Title: TLR4, Toll-like receptor 4 in Homo sapiens

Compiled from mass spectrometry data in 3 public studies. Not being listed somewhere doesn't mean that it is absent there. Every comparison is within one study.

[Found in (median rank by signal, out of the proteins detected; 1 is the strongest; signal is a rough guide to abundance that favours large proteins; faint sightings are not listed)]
heart left ventricle — #1800 of 5500 (1 study)
liver sinusoidal endothelial cells — #3200 of 6800 (1 study)

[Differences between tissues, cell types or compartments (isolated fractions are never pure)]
milk fat globule membrane fraction vs intact milk fat globules [washed milk fat globules from human breast milk]: 3.8x higher (n=12)